Cortex and hippocampus proteins in 3xTg Alzheimer's model mice versus wild type

Pooled cortex and hippocampus from 3xTg mice were compared with wild-type mice by label-free proteomics. The 3xTg model carries a presenilin-1 mutation plus human transgenes for mutant amyloid precursor protein (APP, Swedish mutation) and tau (P301L), and develops amyloid plaques and tau tangles with age.

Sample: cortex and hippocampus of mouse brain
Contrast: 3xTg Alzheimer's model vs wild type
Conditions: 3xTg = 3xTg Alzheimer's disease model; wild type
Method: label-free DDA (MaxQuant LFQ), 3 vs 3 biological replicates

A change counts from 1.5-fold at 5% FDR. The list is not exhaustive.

Of 2122 proteins tested, 2 were higher and none lower in “3xTg” than in “wild type”.

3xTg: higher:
gene	protein id	description	fold change	consistent replicates	q
Mapt	P10637	Microtubule-associated protein tau	2.6×	3/3	0.0002
App	P12023	Amyloid-beta precursor protein	2.3×	3/3	0.0006

APP and tau, the products of the model's transgenes, are higher; their measured increase reflects peptides shared between the human transgene proteins and the endogenous mouse proteins.